== Protein content of single human vastus lateralis muscle fibres (1 to 493 of 1974) ==

About a thousand individual muscle fibres were dissected from vastus lateralis biopsies of people and each was analysed by label-free data-independent mass spectrometry. The study asked whether the classical slow (type 1) and fast (type 2A, 2X) fibre types, defined by myosin heavy chain isoforms, capture most of the differences between fibres; it found that they do not.

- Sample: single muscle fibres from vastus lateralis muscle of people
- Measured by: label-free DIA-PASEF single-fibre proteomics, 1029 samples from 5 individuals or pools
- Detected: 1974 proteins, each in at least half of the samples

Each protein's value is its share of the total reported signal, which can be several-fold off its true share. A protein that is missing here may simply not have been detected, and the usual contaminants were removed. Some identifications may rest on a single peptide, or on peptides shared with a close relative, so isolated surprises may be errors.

Actin, alpha skeletal muscle (ACTA1): 4%; Myosin-2 (MYH2): 3.1%; Myosin-7 (MYH7): 2.8%; Myosin light chain 1/3, skeletal muscle isoform (MYL1): 2.7%; Creatine kinase M-type (CKM): 2.3%; Myoglobin (MB): 2.1%; Hemoglobin subunit beta (HBB): 2%; Glyceraldehyde-3-phosphate dehydrogenase (GAPDH): 1.8%.
Hemoglobin subunit alpha (HBA1): 1.8%; Myosin light chain 3 (MYL3): 1.7%; Carbonic anhydrase 3 (CA3): 1.4%; Troponin T, fast skeletal muscle (TNNT3): 1.4%; Glycogen phosphorylase, muscle form (PYGM): 1.4%; Alpha-actinin-2 (ACTN2): 1.3%; L-lactate dehydrogenase A chain (LDHA): 1.1%; Fructose-bisphosphate aldolase A (ALDOA): 1.1%.
Myosin-binding protein C, slow-type (MYBPC1): 1.1%; Tropomyosin alpha-1 chain (TPM1): 1.1%; Beta-enolase (ENO3): 1.1%; ATP5B: 1%; ADP/ATP translocase 1 (SLC25A4): 0.98%; Myosin regulatory light chain 2, ventricular/cardiac muscle isoform (MYL2): 0.93%; MYLPF: 0.91%; Heat shock protein beta-1 (HSPB1): 0.89%.
Albumin (ALB): 0.87%; Malate dehydrogenase, mitochondrial (MDH2): 0.87%; Titin (TTN): 0.84%; Phosphoglucomutase-1 (PGM1): 0.81%; Tropomyosin beta chain (TPM2): 0.78%; Four and a half LIM domains protein 1 (FHL1): 0.73%; Sarcoplasmic/endoplasmic reticulum calcium ATPase 1 (ATP2A1): 0.69%; Phosphoglycerate kinase 1 (PGK1): 0.69%.
Peroxiredoxin-6 (PRDX6): 0.64%; Troponin I, slow skeletal muscle (TNNI1): 0.62%; Calsequestrin-1 (CASQ1): 0.61%; Adenylate kinase isoenzyme 1 (AK1): 0.61%; Myomesin-2 (MYOM2): 0.55%; Filamin-C (FLNC): 0.55%; Myomesin-1 (MYOM1): 0.54%; Nebulin (NEB): 0.52%.
Malate dehydrogenase, cytoplasmic (MDH1): 0.5%; Gamma-enolase (ENO2): 0.47%; Fatty acid-binding protein, heart (FABP3): 0.46%; Triosephosphate isomerase (TPI1): 0.45%; Heat shock cognate 71 kDa protein (HSPA8): 0.42%; LIM domain-binding protein 3 (LDB3): 0.42%; Troponin I, fast skeletal muscle (TNNI2): 0.42%; Myotilin (MYOT): 0.41%.
HIST1H2AB: 0.41%; Pyruvate kinase PKM (PKM): 0.41%; ATP5A1: 0.39%; Cytochrome c oxidase subunit 2 (MT-CO2): 0.38%; Aspartate aminotransferase, cytoplasmic (GOT1): 0.38%; Tropomyosin alpha-3 chain (TPM3): 0.38%; Isocitrate dehydrogenase [NADP], mitochondrial (IDH2): 0.37%; NA: 0.37%.
Desmin (DES): 0.35%; Myosin-binding protein C, fast-type (MYBPC2): 0.33%; PDZ and LIM domain protein 5 (PDLIM5): 0.32%; ATP-dependent 6-phosphofructokinase, muscle type (PFKM): 0.31%; Elongation factor 1-alpha 2 (EEF1A2): 0.29%; Creatine kinase S-type, mitochondrial (CKMT2): 0.29%; Troponin T, slow skeletal muscle (TNNT1): 0.29%; Trifunctional enzyme subunit beta, mitochondrial (HADHB): 0.27%.
Troponin C, skeletal muscle (TNNC2): 0.27%; Phosphoglycerate mutase 2 (PGAM2): 0.26%; Alpha-crystallin B chain (CRYAB): 0.26%; Aldehyde dehydrogenase family 3 member A2 (ALDH3A2): 0.26%; Non-selective voltage-gated ion channel VDAC1 (VDAC1): 0.26%; Peroxiredoxin-2 (PRDX2): 0.26%; Actin, aortic smooth muscle (ACTA2): 0.25%; Galectin-1 (LGALS1): 0.25%.
Heat shock 70 kDa protein 1A (HSPA1A): 0.25%; UDP-glucose 6-dehydrogenase (UGDH): 0.24%; Cytochrome c oxidase subunit 7A1, mitochondrial (COX7A1): 0.24%; ATP5C1: 0.23%; DNA polymerase subunit gamma-1 (POLG): 0.23%; Cytochrome c oxidase subunit 4 isoform 1, mitochondrial (COX4I1): 0.23%; Thioredoxin-dependent peroxide reductase, mitochondrial (PRDX3): 0.22%; 14-3-3 protein epsilon (YWHAE): 0.22%.
Kelch-like protein 41 (KLHL41): 0.22%; Phosphorylated adapter RNA export protein (PHAX): 0.21%; Aspartate aminotransferase, mitochondrial (GOT2): 0.21%; Glycogen debranching enzyme (AGL): 0.21%; Myozenin-1 (MYOZ1): 0.21%; Non-selective voltage-gated ion channel VDAC3 (VDAC3): 0.2%; Sarcalumenin (SRL): 0.2%; Phosphatidylethanolamine-binding protein 1 (PEBP1): 0.2%.
Phosphoglycerate kinase 2 (PGK2): 0.2%; Myosin-8 (MYH8): 0.19%; HIST1H4A: 0.19%; Troponin C, slow skeletal and cardiac muscles (TNNC1): 0.19%; Solute carrier family 25 member 3 (SLC25A3): 0.19%; Hemoglobin subunit delta (HBD): 0.19%; Glucose-6-phosphate isomerase (GPI): 0.19%; HIST1H2BK: 0.18%.
ATP5J2: 0.18%; ATP5O: 0.17%; Cytochrome b-c1 complex subunit 2, mitochondrial (UQCRC2): 0.17%; Myosin-4 (MYH4): 0.17%; Annexin A6 (ANXA6): 0.17%; Telethonin (TCAP): 0.16%; PDZ and LIM domain protein 3 (PDLIM3): 0.16%; Acetyl-CoA acetyltransferase, mitochondrial (ACAT1): 0.16%.
Trifunctional enzyme subunit alpha, mitochondrial (HADHA): 0.16%; Non-selective voltage-gated ion channel VDAC2 (VDAC2): 0.16%; Plectin (PLEC): 0.16%; Aconitate hydratase, mitochondrial (ACO2): 0.16%; Citrate synthase, mitochondrial (CS): 0.16%; Very long-chain specific acyl-CoA dehydrogenase, mitochondrial (ACADVL): 0.16%; Alpha-actinin-1 (ACTN1): 0.15%; Elongation factor Tu, mitochondrial (TUFM): 0.15%.
ATP5L: 0.15%; ATP5F1: 0.15%; Dynein axonemal heavy chain 7 (DNAH7): 0.14%; L-lactate dehydrogenase B chain (LDHB): 0.14%; Four and a half LIM domains protein 3 (FHL3): 0.14%; Glycerol-3-phosphate dehydrogenase [NAD(+)], cytoplasmic (GPD1): 0.14%; Cytochrome b-c1 complex subunit 1, mitochondrial (UQCRC1): 0.14%; Heat shock protein beta-6 (HSPB6): 0.14%.
NADH dehydrogenase [ubiquinone] 1 alpha subcomplex subunit 13 (NDUFA13): 0.13%; Cytochrome c oxidase subunit 6C (COX6C): 0.13%; Alpha-enolase (ENO1): 0.13%; Alpha-actinin-3 (ACTN3): 0.13%; Peroxiredoxin-1 (PRDX1): 0.13%; Beta-actin-like protein 2 (ACTBL2): 0.13%; Heat shock protein HSP 90-beta (HSP90AB1): 0.13%; Cytochrome c1, heme protein, mitochondrial (CYC1): 0.13%.
Electrogenic aspartate/glutamate antiporter SLC25A12, mitochondrial (SLC25A12): 0.13%; Immunoglobulin heavy constant gamma 1 (IGHG1): 0.13%; 10 kDa heat shock protein, mitochondrial (HSPE1): 0.12%; POTE ankyrin domain family member F (POTEF): 0.12%; Myosin-1 (MYH1): 0.12%; Ubiquitin-ribosomal protein eS31 fusion protein (RPS27A): 0.12%; Tripartite motif-containing protein 72 (TRIM72): 0.12%; F-actin-capping protein subunit alpha-2 (CAPZA2): 0.12%.
NADH-ubiquinone oxidoreductase 75 kDa subunit, mitochondrial (NDUFS1): 0.12%; AMP deaminase 1 (AMPD1): 0.12%; Cytochrome c oxidase subunit NDUFA4 (NDUFA4): 0.12%; Myosin light chain 4 (MYL4): 0.12%; ATP5I: 0.12%; Tubulin beta-4B chain (TUBB4B): 0.11%; Cytochrome b-c1 complex subunit Rieske, mitochondrial (UQCRFS1): 0.11%; Alpha-1-antitrypsin (SERPINA1): 0.11%.
5-taurinomethyluridine-[tRNA] synthase subunit GTPB3, mitochondrial (GTPBP3): 0.11%; Glutathione S-transferase Mu 2 (GSTM2): 0.11%; Cytochrome c oxidase subunit 5B, mitochondrial (COX5B): 0.11%; Cofilin-2 (CFL2): 0.11%; Collagen alpha-3(VI) chain (COL6A3): 0.11%; Cytochrome c (CYCS): 0.11%; Actin, cytoplasmic 1 (ACTB): 0.11%; Myosin-3 (MYH3): 0.1%.
Cytochrome b-c1 complex subunit 8 (UQCRQ): 0.1%; Cysteine and glycine-rich protein 3 (CSRP3): 0.1%; Carnitine O-acetyltransferase (CRAT): 0.1%; Succinate dehydrogenase [ubiquinone] iron-sulfur subunit, mitochondrial (SDHB): 0.1%; Synaptopodin-2 (SYNPO2): 0.099%; Protein S100-A1 (S100A1): 0.099%; Glutathione S-transferase omega-1 (GSTO1): 0.099%; Tubulin alpha-4A chain (TUBA4A): 0.097%.
ADCK3: 0.096%; NADH dehydrogenase [ubiquinone] flavoprotein 2, mitochondrial (NDUFV2): 0.095%; NAD(P) transhydrogenase, mitochondrial (NNT): 0.094%; Aldo-keto reductase family 1 member B1 (AKR1B1): 0.093%; Pyruvate dehydrogenase E1 component subunit beta, mitochondrial (PDHB): 0.093%; Kinase suppressor of Ras 2 (KSR2): 0.092%; Apolipoprotein A-I (APOA1): 0.091%; Mitochondrial 2-oxoglutarate/malate carrier protein (SLC25A11): 0.091%.
Synergin gamma (SYNRG): 0.091%; Dihydrolipoyl dehydrogenase, mitochondrial (DLD): 0.09%; Cytochrome b-c1 complex subunit 9 (UQCR10): 0.088%; Collagen alpha-1(VI) chain (COL6A1): 0.087%; Superoxide dismutase [Mn], mitochondrial (SOD2): 0.087%; Myomesin-3 (MYOM3): 0.085%; Reticulon-2 (RTN2): 0.084%; Long-chain-fatty-acid--CoA ligase 1 (ACSL1): 0.084%.
3-ketoacyl-CoA thiolase, mitochondrial (ACAA2): 0.082%; Superoxide dismutase [Cu-Zn] (SOD1): 0.081%; Puromycin-sensitive aminopeptidase (NPEPPS): 0.081%; NADH-cytochrome b5 reductase 1 (CYB5R1): 0.081%; Carboxymethylenebutenolidase homolog (CMBL): 0.079%; Myc box-dependent-interacting protein 1 (BIN1): 0.079%; Rootletin (CROCC): 0.078%; Parkinson disease protein 7 (PARK7): 0.078%.
NADH dehydrogenase [ubiquinone] 1 alpha subcomplex subunit 9, mitochondrial (NDUFA9): 0.078%; TBC1 domain family member 15 (TBC1D15): 0.078%; Protein sel-1 homolog 3 (SEL1L3): 0.078%; POTE ankyrin domain family member E (POTEE): 0.077%; ATP5H: 0.077%; Protein disulfide-isomerase (P4HB): 0.077%; Peroxiredoxin-5, mitochondrial (PRDX5): 0.077%; 2,4-dienoyl-CoA reductase [(3E)-enoyl-CoA-producing], mitochondrial (DECR1): 0.076%.
Hydroxyacyl-coenzyme A dehydrogenase, mitochondrial (HADH): 0.076%; Protein-arginine deiminase type-2 (PADI2): 0.074%; UTP--glucose-1-phosphate uridylyltransferase (UGP2): 0.074%; Fructose-1,6-bisphosphatase isozyme 2 (FBP2): 0.073%; Succinate--CoA ligase [ADP-forming] subunit beta, mitochondrial (SUCLA2): 0.073%; Glycogen [starch] synthase, muscle (GYS1): 0.073%; 14-3-3 protein gamma (YWHAG): 0.072%; Dihydrolipoyllysine-residue acetyltransferase component of pyruvate dehydrogenase complex, mitochondrial (DLAT): 0.071%.
Heat shock-related 70 kDa protein 2 (HSPA2): 0.07%; Stress-70 protein, mitochondrial (HSPA9): 0.07%; 2-oxoglutarate dehydrogenase complex component E1 (OGDH): 0.069%; Profilin-1 (PFN1): 0.069%; Cytochrome b-c1 complex subunit 7 (UQCRB): 0.068%; NADH dehydrogenase [ubiquinone] 1 beta subcomplex subunit 1 (NDUFB1): 0.067%; GBAS: 0.067%; Ferritin heavy chain (FTH1): 0.066%.
Reticulon-4 (RTN4): 0.066%; USMG5: 0.065%; Acylphosphatase-2 (ACYP2): 0.065%; Fumarate hydratase, mitochondrial (FH): 0.064%; Myosin-6 (MYH6): 0.064%; Ankyrin repeat domain-containing protein 2 (ANKRD2): 0.064%; Eukaryotic translation initiation factor 5A-1 (EIF5A): 0.064%; Carbonic anhydrase 1 (CA1): 0.064%.
Serotransferrin (TF): 0.063%; Ryanodine receptor 1 (RYR1): 0.063%; Carbonic anhydrase 2 (CA2): 0.063%; Myosin-7B (MYH7B): 0.063%; Pyruvate dehydrogenase E1 component subunit alpha, somatic form, mitochondrial (PDHA1): 0.062%; Lactoylglutathione lyase (GLO1): 0.062%; Fructose-bisphosphate aldolase C (ALDOC): 0.062%; Elongation factor 2 (EEF2): 0.062%.
Enoyl-CoA hydratase, mitochondrial (ECHS1): 0.062%; Calsequestrin-2 (CASQ2): 0.062%; Cytochrome c oxidase subunit 5A, mitochondrial (COX5A): 0.061%; Collagen alpha-2(VI) chain (COL6A2): 0.061%; Thioredoxin (TXN): 0.061%; Myosin-13 (MYH13): 0.061%; 60 kDa heat shock protein, mitochondrial (HSPD1): 0.059%; Glutathione S-transferase P (GSTP1): 0.058%.
ATP-dependent 6-phosphofructokinase, liver type (PFKL): 0.057%; NADH dehydrogenase [ubiquinone] 1 beta subcomplex subunit 10 (NDUFB10): 0.057%; Electron transfer flavoprotein subunit alpha, mitochondrial (ETFA): 0.057%; Mitogen-activated protein kinase 1 (MAPK1): 0.057%; Aldehyde dehydrogenase 1A1 (ALDH1A1): 0.056%; Immunoglobulin heavy constant alpha 1 (IGHA1): 0.056%; Dihydrolipoyllysine-residue succinyltransferase component of 2-oxoglutarate dehydrogenase complex, mitochondrial (DLST): 0.056%; Kelch-like protein 40 (KLHL40): 0.056%.
HIST1H1C: 0.056%; Prohibitin-2 (PHB2): 0.055%; Flavin reductase (NADPH) (BLVRB): 0.055%; PH-interacting protein (PHIP): 0.055%; Heat shock protein beta-7 (HSPB7): 0.054%; Sarcoplasmic/endoplasmic reticulum calcium ATPase 2 (ATP2A2): 0.054%; Electron transfer flavoprotein subunit beta (ETFB): 0.054%; PDZ and LIM domain protein 7 (PDLIM7): 0.054%.
NADH dehydrogenase [ubiquinone] iron-sulfur protein 3, mitochondrial (NDUFS3): 0.054%; Delta(3,5)-Delta(2,4)-dienoyl-CoA isomerase, mitochondrial (ECH1): 0.054%; S-formylglutathione hydrolase (ESD): 0.052%; Acyl-CoA-binding protein (DBI): 0.052%; Collagen alpha-1(IV) chain (COL4A1): 0.052%; Mth938 domain-containing protein (AAMDC): 0.052%; ATP synthase F(0) complex subunit 8 (MT-ATP8): 0.051%; Myosin-15 (MYH15): 0.051%.
Protein NDRG2 (NDRG2): 0.051%; Poly(rC)-binding protein 1 (PCBP1): 0.05%; Heat shock protein HSP 90-alpha (HSP90AA1): 0.05%; PRUNE: 0.05%; Enoyl-CoA delta isomerase 1, mitochondrial (ECI1): 0.05%; Prolyl endopeptidase (PREP): 0.05%; NADH dehydrogenase [ubiquinone] 1 beta subcomplex subunit 9 (NDUFB9): 0.05%; WD repeat-containing protein 1 (WDR1): 0.049%.
Rab GDP dissociation inhibitor beta (GDI2): 0.049%; Carbonic anhydrase-related protein (CA8): 0.049%; Myozenin-3 (MYOZ3): 0.049%; Succinate--CoA ligase [ADP/GDP-forming] subunit alpha, mitochondrial (SUCLG1): 0.049%; ADSSL1: 0.048%; Starch-binding domain-containing protein 1 (STBD1): 0.048%; Basement membrane-specific heparan sulfate proteoglycan core protein (HSPG2): 0.048%; Tropomodulin-4 (TMOD4): 0.048%.
ADP-ribose glycohydrolase MACROD1 (MACROD1): 0.047%; Succinate dehydrogenase [ubiquinone] flavoprotein subunit, mitochondrial (SDHA): 0.047%; Choline transporter-like protein 2 (SLC44A2): 0.047%; ATP5D: 0.046%; LIM and cysteine-rich domains protein 1 (LMCD1): 0.046%; Creatine kinase B-type (CKB): 0.046%; MICOS complex subunit MIC60 (IMMT): 0.046%; Collagen alpha-1(XV) chain (COL15A1): 0.046%.
Glycogen phosphorylase, brain form (PYGB): 0.045%; Peptidyl-prolyl cis-trans isomerase A (PPIA): 0.045%; Bleomycin hydrolase (BLMH): 0.045%; Leucine-rich repeat-containing protein 20 (LRRC20): 0.045%; Cytochrome c oxidase subunit 7A2, mitochondrial (COX7A2): 0.045%; Acyl-coenzyme A thioesterase 2, mitochondrial (ACOT2): 0.045%; Collagen alpha-2(IV) chain (COL4A2): 0.044%; CD9 antigen (CD9): 0.044%.
Obscurin (OBSCN): 0.044%; Sorting and assembly machinery component 50 homolog (SAMM50): 0.044%; Hydroxysteroid dehydrogenase-like protein 2 (HSDL2): 0.043%; Medium-chain specific acyl-CoA dehydrogenase, mitochondrial (ACADM): 0.043%; NADH dehydrogenase [ubiquinone] flavoprotein 1, mitochondrial (NDUFV1): 0.043%; Annexin A5 (ANXA5): 0.042%; Elongation factor 1-gamma (EEF1G): 0.042%; Nucleoside diphosphate kinase B (NME2): 0.042%.
Epoxide hydrolase 1 (EPHX1): 0.042%; Cytosolic 5'-nucleotidase 3A (NT5C3A): 0.041%; GTP:AMP phosphotransferase AK3, mitochondrial (AK3): 0.041%; Symplekin (SYMPK): 0.041%; Short-chain specific acyl-CoA dehydrogenase, mitochondrial (ACADS): 0.04%; F-actin-capping protein subunit beta (CAPZB): 0.04%; Transitional endoplasmic reticulum ATPase (VCP): 0.04%; Ubiquinone biosynthesis protein COQ9, mitochondrial (COQ9): 0.039%.
NADH dehydrogenase [ubiquinone] 1 beta subcomplex subunit 4 (NDUFB4): 0.039%; NADH dehydrogenase [ubiquinone] 1 alpha subcomplex subunit 10, mitochondrial (NDUFA10): 0.039%; Serine/threonine-protein phosphatase 6 regulatory subunit 2 (PPP6R2): 0.039%; Protein KTI12 homolog (KTI12): 0.039%; NADH dehydrogenase [ubiquinone] iron-sulfur protein 4, mitochondrial (NDUFS4): 0.039%; PHB: 0.038%; FERM domain-containing protein 8 (FRMD8): 0.038%; Small COPII coat GTPase SAR1B (SAR1B): 0.038%.
Catalase (CAT): 0.038%; Regulator of chromosome condensation (RCC1): 0.038%; Adenylyl cyclase-associated protein 2 (CAP2): 0.038%; Moesin (MSN): 0.038%; Laminin subunit alpha-2 (LAMA2): 0.038%; NADH dehydrogenase [ubiquinone] iron-sulfur protein 2, mitochondrial (NDUFS2): 0.037%; Annexin A2 (ANXA2): 0.037%; Myosin-binding protein H (MYBPH): 0.037%.
Synemin (SYNM): 0.037%; Lysine-specific demethylase 6B (KDM6B): 0.036%; Heat shock protein beta-2 (HSPB2): 0.036%; Immunoglobulin kappa constant (IGKC): 0.036%; Vimentin (VIM): 0.036%; Protein-L-isoaspartate(D-aspartate) O-methyltransferase (PCMT1): 0.036%; Methanethiol oxidase (SELENBP1): 0.036%; Nuclear transport factor 2 (NUTF2): 0.036%.
MICOS complex subunit MIC19 (CHCHD3): 0.035%; Dual specificity protein phosphatase 3 (DUSP3): 0.035%; Large ribosomal subunit protein eL31 (RPL31): 0.034%; Apolipoprotein B-100 (APOB): 0.033%; ATP5J: 0.033%; NADH dehydrogenase [ubiquinone] iron-sulfur protein 8, mitochondrial (NDUFS8): 0.033%; NADH dehydrogenase [ubiquinone] 1 beta subcomplex subunit 3 (NDUFB3): 0.033%; SH3 domain-binding glutamic acid-rich protein (SH3BGR): 0.033%.
Band 3 anion transport protein (SLC4A1): 0.033%; Synaptopodin 2-like protein (SYNPO2L): 0.033%; Hydroxyacylglutathione hydrolase, mitochondrial (HAGH): 0.033%; Pyruvate dehydrogenase protein X component, mitochondrial (PDHX): 0.033%; Golgin subfamily A member 4 (GOLGA4): 0.033%; FAST kinase domain-containing protein 5, mitochondrial (FASTKD5): 0.033%; Bcl-2-like protein 13 (BCL2L13): 0.032%; Dystrophin (DMD): 0.032%.
NADH dehydrogenase [ubiquinone] 1 alpha subcomplex subunit 8 (NDUFA8): 0.032%; 4-trimethylaminobutyraldehyde dehydrogenase (ALDH9A1): 0.032%; NADH dehydrogenase [ubiquinone] iron-sulfur protein 5 (NDUFS5): 0.032%; HIST2H2AC: 0.032%; Dysferlin (DYSF): 0.031%; Adenosine 5'-monophosphoramidase HINT1 (HINT1): 0.031%; Barrier-to-autointegration factor (BANF1): 0.031%; Cytochrome c oxidase subunit 7C, mitochondrial (COX7C): 0.031%.
HIST2H2BC: 0.031%; Sarcoplasmic reticulum histidine-rich calcium-binding protein (HRC): 0.031%; Sodium/potassium-transporting ATPase subunit beta-1 (ATP1B1): 0.031%; Tubulin beta chain (TUBB): 0.03%; Glycerol-3-phosphate dehydrogenase 1-like protein (GPD1L): 0.03%; Calcium/calmodulin-dependent protein kinase type II subunit gamma (CAMK2G): 0.03%; Carbonyl reductase [NADPH] 1 (CBR1): 0.03%; Peptidyl-prolyl cis-trans isomerase FKBP1A (FKBP1A): 0.03%.
Proteasome subunit beta type-2 (PSMB2): 0.03%; Eukaryotic initiation factor 4A-II (EIF4A2): 0.029%; BAG family molecular chaperone regulator 3 (BAG3): 0.029%; Prelamin-A/C (LMNA): 0.029%; Aminopeptidase B (RNPEP): 0.029%; Obg-like ATPase 1 (OLA1): 0.029%; Succinate-semialdehyde dehydrogenase, mitochondrial (ALDH5A1): 0.029%; Adenylate kinase 2, mitochondrial (AK2): 0.029%.
Ras-related protein Rab-1B (RAB1B): 0.029%; Alpha-1-acid glycoprotein 1 (ORM1): 0.029%; Ribonuclease inhibitor (RNH1): 0.029%; Small muscular protein (SMPX): 0.029%; Profilin-2 (PFN2): 0.029%; Alpha-1-antichymotrypsin (SERPINA3): 0.028%; Cullin-associated NEDD8-dissociated protein 2 (CAND2): 0.028%; Cell division cycle 5-like protein (CDC5L): 0.028%.
Laminin subunit gamma-1 (LAMC1): 0.028%; Calcium-binding protein 39 (CAB39): 0.028%; Serine/threonine-protein phosphatase PP1-beta catalytic subunit (PPP1CB): 0.028%; NADH dehydrogenase [ubiquinone] 1 beta subcomplex subunit 11, mitochondrial (NDUFB11): 0.028%; Myosin light chain kinase 2, skeletal/cardiac muscle (MYLK2): 0.028%; Serine/threonine-protein phosphatase 2A catalytic subunit beta isoform (PPP2CB): 0.028%; Lumican (LUM): 0.028%; Ubiquitin carboxyl-terminal hydrolase 28 (USP28): 0.028%.
3-hydroxyisobutyrate dehydrogenase, mitochondrial (HIBADH): 0.027%; D-dopachrome decarboxylase (DDT): 0.027%; CDGSH iron-sulfur domain-containing protein 1 (CISD1): 0.027%; N(G),N(G)-dimethylarginine dimethylaminohydrolase 1 (DDAH1): 0.027%; Lysozyme C (LYZ): 0.027%; Kallistatin (SERPINA4): 0.027%; Glutathione S-transferase Mu 3 (GSTM3): 0.027%; Perilipin-4 (PLIN4): 0.027%.
Cytosol aminopeptidase (LAP3): 0.027%; Calreticulin (CALR): 0.027%; Heterogeneous nuclear ribonucleoprotein D-like (HNRNPDL): 0.027%; ADP-ribosylation factor-like protein 8B (ARL8B): 0.027%; Vinculin (VCL): 0.027%; Collagen alpha-1(III) chain (COL3A1): 0.027%; cAMP-dependent protein kinase catalytic subunit alpha (PRKACA): 0.027%; Phosphorylase b kinase gamma catalytic chain, skeletal muscle/heart isoform (PHKG1): 0.027%.
Striated muscle preferentially expressed protein kinase (SPEG): 0.027%; B-cell receptor-associated protein 31 (BCAP31): 0.027%; HIST1H1B: 0.026%; Stress-induced-phosphoprotein 1 (STIP1): 0.026%; Complement component 1 Q subcomponent-binding protein, mitochondrial (C1QBP): 0.026%; Immunoglobulin heavy constant gamma 2 (IGHG2): 0.026%; Glycogenin-1 (GYG1): 0.026%; Protein-cysteine N-palmitoyltransferase HHAT-like protein (HHATL): 0.026%.
cAMP-dependent protein kinase type II-alpha regulatory subunit (PRKAR2A): 0.026%; Prostaglandin reductase 2 (PTGR2): 0.026%; Adenosylhomocysteinase (AHCY): 0.026%; eIF5-mimic protein 1 (BZW2): 0.026%; Adenylosuccinate lyase (ADSL): 0.025%; Inter-alpha-trypsin inhibitor heavy chain H5 (ITIH5): 0.025%; Serine/threonine-protein kinase OSR1 (OXSR1): 0.025%; Aflatoxin B1 aldehyde reductase member 2 (AKR7A2): 0.025%.
NADH dehydrogenase [ubiquinone] iron-sulfur protein 6, mitochondrial (NDUFS6): 0.025%; Apoptosis-inducing factor 1, mitochondrial (AIFM1): 0.025%; Myosin light chain 6B (MYL6B): 0.025%; NADH-cytochrome b5 reductase 3 (CYB5R3): 0.025%; SH3 and cysteine-rich domain-containing protein 3 (STAC3): 0.025%; Small ribosomal subunit protein eS4, X isoform (RPS4X): 0.025%; Ras-related protein Rab-10 (RAB10): 0.025%; Inactive ADP-ribosyltransferase ARH2 (ADPRHL1): 0.025%.
Calcium/calmodulin-dependent protein kinase type II subunit delta (CAMK2D): 0.024%; Leucine-rich PPR motif-containing protein, mitochondrial (LRPPRC): 0.024%; Musculoskeletal embryonic nuclear protein 1 (MUSTN1): 0.024%; Leukotriene A-4 hydrolase (LTA4H): 0.024%; Kinesin-like protein KIF1C (KIF1C): 0.024%; Phosphorylase b kinase regulatory subunit alpha, skeletal muscle isoform (PHKA1): 0.024%; NEDD8-activating enzyme E1 catalytic subunit (UBA3): 0.024%; Dihydropteridine reductase (QDPR): 0.024%.
Small ribosomal subunit protein uS9 (RPS16): 0.023%; Voltage-dependent L-type calcium channel subunit beta-1 (CACNB1): 0.023%; ECM29: 0.023%; Peptidyl-prolyl cis-trans isomerase FKBP3 (FKBP3): 0.023%; Acylamino-acid-releasing enzyme (APEH): 0.023%; cAMP-dependent protein kinase type I-alpha regulatory subunit (PRKAR1A): 0.023%; Cytoplasmic dynein 1 heavy chain 1 (DYNC1H1): 0.023%; Xin actin-binding repeat-containing protein 2 (XIRP2): 0.023%.
Ubiquitin-like modifier-activating enzyme 1 (UBA1): 0.023%; Ubiquitin-conjugating enzyme E2 N (UBE2N): 0.023%; NADH dehydrogenase [ubiquinone] 1 alpha subcomplex subunit 5 (NDUFA5): 0.023%; Histone-lysine N-methyltransferase SMYD1 (SMYD1): 0.022%; NACA: 0.022%; Protein CutA (CUTA): 0.022%; Aldehyde dehydrogenase, mitochondrial (ALDH2): 0.022%; Transcriptional activator protein Pur-alpha (PURA): 0.022%.
Calcium/calmodulin-dependent protein kinase type II subunit beta (CAMK2B): 0.022%; Pre-B-cell leukemia transcription factor-interacting protein 1 (PBXIP1): 0.022%; Isocitrate dehydrogenase [NAD] subunit alpha, mitochondrial (IDH3A): 0.022%; Endoglin (ENG): 0.022%; Hexokinase-1 (HK1): 0.022%; Macrophage migration inhibitory factor (MIF): 0.022%; Nucleolar protein 6 (NOL6): 0.022%; Heterogeneous nuclear ribonucleoproteins A2/B1 (HNRNPA2B1): 0.022%.
Ras-related protein Rab-12 (RAB12): 0.021%; Low molecular weight phosphotyrosine protein phosphatase (ACP1): 0.021%; Complement C3 (C3): 0.021%; Large ribosomal subunit protein uL10 (RPLP0): 0.021%; Protein S100-A9 (S100A9): 0.021%; Glutathione S-transferase LANCL1 (LANCL1): 0.021%; Sodium/potassium-transporting ATPase subunit alpha-2 (ATP1A2): 0.021%; Proteasome subunit alpha type-1 (PSMA1): 0.021%.
Vesicle-associated membrane protein-associated protein B/C (VAPB): 0.021%; Cathepsin D (CTSD): 0.021%; Heterogeneous nuclear ribonucleoprotein M (HNRNPM): 0.021%; Acyl carrier protein, mitochondrial (NDUFAB1): 0.021%; Junction plakoglobin (JUP): 0.021%; Inhibitor of nuclear factor kappa-B kinase subunit beta (IKBKB): 0.02%; Serine/threonine-protein phosphatase 2A 65 kDa regulatory subunit A alpha isoform (PPP2R1A): 0.02%; Pterin-4-alpha-carbinolamine dehydratase 2 (PCBD2): 0.02%.
GTP-binding nuclear protein Ran (RAN): 0.02%; Small ribosomal subunit protein uS13 (RPS18): 0.02%; Small ribosomal subunit protein eS10 (RPS10): 0.02%; Ribosomal protein uL24-like (RPL26L1): 0.02%; Small ribosomal subunit protein eS25 (RPS25): 0.02%; Peptidyl-prolyl cis-trans isomerase F, mitochondrial (PPIF): 0.02%; Calpain-1 catalytic subunit (CAPN1): 0.02%; Carnitine O-palmitoyltransferase 1, muscle isoform (CPT1B): 0.02%.
Neugrin (NGRN): 0.02%; KDELC2: 0.02%; C-C chemokine receptor type 7 (CCR7): 0.02%; NADH dehydrogenase [ubiquinone] 1 subunit C2 (NDUFC2): 0.019%; Annexin A11 (ANXA11): 0.019%; Amine oxidase [flavin-containing] B (MAOB): 0.019%; FUN14 domain-containing protein 2 (FUNDC2): 0.019%; NADH dehydrogenase [ubiquinone] 1 alpha subcomplex subunit 6 (NDUFA6): 0.019%.
Synaptopodin (SYNPO): 0.019%; Proteasome subunit alpha type-6 (PSMA6): 0.019%; Small ribosomal subunit protein uS4 (RPS9): 0.019%; NADP-dependent malic enzyme (ME1): 0.019%; E3 ubiquitin-protein ligase HECTD3 (HECTD3): 0.019%.

Contractile proteins lead the list, with both fast myosin-2 and slow myosin-7, and fast and slow troponin isoforms, since slow and fast fibres are combined. Glycolytic enzymes, creatine kinase, myoglobin and mitochondrial carriers reflect the fibres' energy metabolism. Haemoglobin and albumin are carried over from blood around the dissected fibres. The fibres are repeats from only 5 individuals, so they are not independent biological replicates.